**Cerebellar proteome of Astn2 knockout versus wild-type mice at postnatal day 21**

Astrotactin 2 (ASTN2) is a transmembrane neuronal protein that is abundant in the cerebellum, where it helps traffic surface receptors and shapes synaptic activity in Purkinje cells. Mutations in the human gene are linked to autism spectrum disorder, ADHD and language delay. Whole cerebella from mice carrying a global Astn2 knockout were compared with wild-type controls at postnatal day 21.

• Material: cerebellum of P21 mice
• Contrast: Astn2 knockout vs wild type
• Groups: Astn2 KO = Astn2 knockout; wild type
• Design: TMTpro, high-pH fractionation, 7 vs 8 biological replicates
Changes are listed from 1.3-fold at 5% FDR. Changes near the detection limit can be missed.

Of 5416 proteins compared, 2 were higher and 1 lower in “Astn2 KO” than in “wild type”.

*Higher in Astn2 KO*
Astrotactin-1 (Astn1) [A0A0A6YWE6]: 1.8x, 7/7 agree; E3 ubiquitin-protein ligase TRIM32 (Trim32) [Q8CH72]: 1.4x, 7/7 agree.

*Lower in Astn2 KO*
Astrotactin-2 (Astn2) [Q80Z10]: 2.2x, 7/7 agree.

Very few proteins differ, and the clearest is the related adhesion protein astrotactin-1, which rises as Astn2 falls and may partly compensate for its loss. Astn2 itself drops only about twofold rather than to zero, which may reflect the ratio compression typical of isobaric-tag quantification. The E3 ubiquitin ligase TRIM32 shows a smaller increase.